Title: Heat shock protein 90 (PF3D7_0708400) in Plasmodium falciparum

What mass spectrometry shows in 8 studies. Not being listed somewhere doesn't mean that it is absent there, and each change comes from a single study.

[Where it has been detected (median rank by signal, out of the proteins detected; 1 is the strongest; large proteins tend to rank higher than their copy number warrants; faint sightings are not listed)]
* asexual blood stage (Plasmodium falciparum with Homo sapiens): rank 8 of 5900 (1 study)
* cultured cells: rank 9 of 3500 (3 studies, 2 to 22)
* stage V gametocytes: rank 20 of 2300 (1 study)
* cultured cells (Plasmodium falciparum with Homo sapiens): rank 32 of 2500 (1 study)
* gametocytes: rank 89 of 4300 (1 study)

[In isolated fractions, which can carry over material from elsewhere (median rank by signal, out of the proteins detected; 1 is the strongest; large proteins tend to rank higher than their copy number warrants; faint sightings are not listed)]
* gametocytes, 45-60% sucrose fraction: rank 120 of 1700 (1 study)
* gametocytes, 35-45% sucrose fraction: rank 140 of 1700 (1 study)
* gametocytes, 25-35% sucrose fraction: rank 150 of 1600 (1 study)

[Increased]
* asexual blood-stage Plasmodium falciparum 3D7 RBX1-HA DiCre parasites | rapamycin-induced RBX1 knockout vs DMSO, harvested at 44 h | 1.8-fold (n=5)

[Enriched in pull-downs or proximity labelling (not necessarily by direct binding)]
* streptavidin pull-downs from schizont-stage Plasmodium falciparum NF54 parasites cultured in human erythrocytes | PfSAMS-GFP-BirA pull-down vs wild-type NF54 control pull-down | 2.6-fold (n=3)